== Bcan (Brevican core protein) in Rattus norvegicus ==

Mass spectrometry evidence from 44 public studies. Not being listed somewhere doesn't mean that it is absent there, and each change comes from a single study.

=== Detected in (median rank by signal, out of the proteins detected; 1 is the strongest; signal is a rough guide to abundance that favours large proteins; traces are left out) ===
• nucleus accumbens — no. 180 of 5900 (2 studies, 150 to 200)
• frontal cortex — no. 210 of 5800 (2 studies, 120 to 300)
• cerebral cortex — no. 180 of 3900 (1 study)
• cerebrospinal fluid — no. 80 of 730 (2 studies, 66 to 95)
• visual cortex — no. 140 of 1900 (1 study)
• brain — no. 190 of 3200 (9 studies, middle half 180 to 330)
• hippocampus — no. 240 of 4000 (11 studies, middle half 190 to 360)
• medial amygdala — no. 260 of 4500 (1 study)
• spinal cord — no. 300 of 5500 (4 studies, 260 to 1100)
• neocortex — no. 240 of 3300 (1 study)
• medial prefrontal cortex — no. 280 of 4500 (1 study)
• trigeminal ganglion — no. 370 of 4800 (1 study)
• cerebellar white matter — no. 560 of 4900 (1 study)
• spinal dorsal horn — no. 360 of 1700 (1 study)
• lateral septum — no. 760 of 3800 (1 study)
• cerebellum molecular layer — no. 900 of 5100 (1 study)
• oligodendrocyte precursor cells — no. 1400 of 3400 (1 study)

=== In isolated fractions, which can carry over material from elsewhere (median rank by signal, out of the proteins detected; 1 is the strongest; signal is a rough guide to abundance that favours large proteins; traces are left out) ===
• prefrontal cortex, non-synaptic mitochondria — no. 62 of 960 (1 study)
• prefrontal cortex, synaptosol — no. 100 of 850 (1 study)
• prefrontal cortex, cytosol — no. 140 of 1200 (2 studies)
• prefrontal cortex, synaptosomes — no. 200 of 1800 (1 study)
• frontal cortex, synaptosomes — no. 630 of 6700 (1 study)
• hippocampus, synaptoneurosomes — no. 510 of 3800 (1 study)
• hippocampus, synaptosomes — no. 400 of 2100 (1 study)
• striatum, membranes — no. 460 of 2400 (1 study)

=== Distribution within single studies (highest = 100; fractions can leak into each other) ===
• brain 100

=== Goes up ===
• rat primary oligodendrocyte precursor cells differentiated into oligodendrocytes in culture for 72 h after siRNA electroporation; Fbxw7 siRNA knockdown vs non-targeting control siRNA: 1.6x (n=5)

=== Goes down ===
• hippocampus of 8.5-month-old male rats; NHE6 knockout vs wild type: 1.4x (n=7)

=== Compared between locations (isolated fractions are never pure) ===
• Rattus norvegicus; brain vs liver: quantified only in brain (n=3)